IRF8, Interferon regulatory factor 8, Homo sapiens

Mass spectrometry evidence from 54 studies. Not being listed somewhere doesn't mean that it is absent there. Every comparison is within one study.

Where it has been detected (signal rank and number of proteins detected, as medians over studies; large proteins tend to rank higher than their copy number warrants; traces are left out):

OCI-Ly1 cells — rank 1600 of 7900 (1 study)
Burkitt lymphoma tumor — rank 1300 of 4900 (1 study)
THP-1 cells — rank 1500 of 5900 (13 studies, middle half 1000 to 1800)
OCI-AML2 cells — rank 1500 of 5200 (2 studies, 1100 to 1800)
chronic lymphocytic leukemia cells — rank 1300 of 3800 (3 studies, 890 to 1400)
HMy2.C1R cells — rank 1900 of 7700 (1 study)
iPSC-derived microglia — rank 2000 of 6700 (2 studies, 1600 to 2400)
OCI-AML3 cells — rank 1700 of 4300 (3 studies, 1500 to 2100)
MV4-11 cells — rank 2100 of 6300 (6 studies, 1000 to 3000)
MOLM-13 cells — rank 2400 of 7600 (2 studies, 1800 to 2900)
THP-1 cells (Homo sapiens with Semliki Forest virus) — rank 1900 of 4900 (1 study)
SIG-M5 cells — rank 2100 of 5800 (1 study)
C1R cells — rank 1500 of 2200 (1 study)
monocyte-derived macrophages — rank 2400 of 5800 (2 studies, 1500 to 3200)
AML cells — rank 2600 of 6600 (1 study)
tonsil — rank 2300 of 5000 (1 study)
EOL-1 cells — rank 2600 of 5900 (1 study)
peripheral blood mononuclear cells — rank 2700 of 5900 (3 studies, 690 to 3500)
iPSC-derived macrophages — rank 3600 of 9100 (1 study)
Mono-Mac-6 cells — rank 3000 of 6000 (1 study)
MM6 cells — rank 3100 of 5900 (1 study)
SEM cells — rank 3700 of 8100 (1 study)
macrophages — rank 2600 of 3900 (1 study)
mesenchymal stem cells — rank 3700 of 7500 (1 study)
OCI-AML5 cells — rank 3300 of 5900 (1 study)
CD4+ T cells — rank 4000 of 7700 (1 study)
ML-2 cells — rank 3600 of 5800 (1 study)
JeKo-1 cells — rank 3600 of 5500 (1 study)
U937 cells — rank 5000 of 7300 (1 study)
leukemic stem/progenitor cells — rank 5200 of 7800 (1 study)
LS180 cells — rank 6900 of 11000 (1 study)

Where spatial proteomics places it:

nucleus — THP-1 cells

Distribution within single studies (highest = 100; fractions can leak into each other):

haematopoietic and lymphoid cancer cell lines 100, stomach cancer cell lines 26, biliary tract cancer cell lines 26, pleura cancer cell lines 17, down to esophagus cancer cell lines 7
OCI-AML3 cells 100, OCI-AML2 cells 69, MM1 cells 57, SIG-M5 cells 53, down to NB4 cells 9
Kasumi-10 cells 100, MN-60 cells 90, SEM cells 70, TMD5 cells 61, down to Jurkat cells 9

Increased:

TNFa-mix vs untreated — human Caco-2 cells — quantified only in TNFa-mix (n=6)
anti-CD3/CD28 activation (12 h) vs unstimulated — human CD4+ T cells isolated from peripheral blood — quantified only in CD4 12 h (n=3)
anti-CD3/CD28 activation with IL-2 (24 h) vs unstimulated — human CD8+ T cells isolated from peripheral blood — quantified only in CD8 24 h (n=3)
IFNγ plus LPS (48 h) vs untreated — macrophages differentiated from human induced pluripotent stem cells — quantified only in M1 IFNγ+LPS (n=3)
IFNγ plus LPS vs IL-4 (48 h) — macrophages differentiated from human induced pluripotent stem cells — quantified only in M1 IFNγ+LPS (n=3)
stimulation (anti-CD3/CD28, IL-12, IL-18, 18 h) vs IL-2 only — IL-2 expanded human MAIT cells isolated from blood and cultured — 5.8× (n=4)

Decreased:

EBV infection (4 days) vs uninfected — primary B cells isolated from human peripheral blood and cultured — 2.1× (n=3)
EBV infection (7 days) vs uninfected — primary B cells isolated from human peripheral blood and cultured — 2.4× (n=3)
EBV infection (14 days) vs uninfected — primary B cells isolated from human peripheral blood and cultured — 3.1× (n=3)
EBV infection (28 days) vs uninfected — primary B cells isolated from human peripheral blood and cultured — 5× (n=3)
24 h after BCR stimulation vs before stimulation — primary chronic lymphocytic leukemia B cells from peripheral blood of patients, cultured ex vivo — 1.9× (n=6)
48 h after BCR stimulation vs before stimulation — primary chronic lymphocytic leukemia B cells from peripheral blood of patients, cultured ex vivo — 2.9× (n=6)
96 h after BCR stimulation vs before stimulation — primary chronic lymphocytic leukemia B cells from peripheral blood of patients, cultured ex vivo — 3.3× (n=6)
LPS (24 h) vs unstimulated — human iPSC-derived macrophages (KOLF2 line) differentiated in culture — 2.2× (n=3)
RNF19B activation vs non-targeting control, both after CTL019 CAR-T cells — human JeKo-1 mantle cell lymphoma cells with CRISPR activation — 1.6× (n=3)
100 nM crenolanib vs DMSO control — human MOLM-14 acute myeloid leukemia cells — 1.6× (n=3)
20 nm ammonium gold nanoparticles (15 µg/mL, 24 h) vs untreated — undifferentiated human THP-1 monocytic cells — 2.3× (n=3)
Semliki Forest virus infection vs mock — human THP-1 cells — 2.3× (n=4)
40 nM bis-HTE-dd-cGAMP for 18 h vs untreated — human THP-1 monocytic cells — 4.2× (n=4)
PMA-differentiated M0 macrophages vs undifferentiated THP-1 monocytes — PMA-differentiated human THP-1 macrophages vs human THP-1 cells — 9.3× (n=3)

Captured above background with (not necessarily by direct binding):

modified AMANZI A RNA pull-down vs sense control RNA pull-down — RNA pull-downs from nuclear extract of human cultured cells — 2.2× (n=3)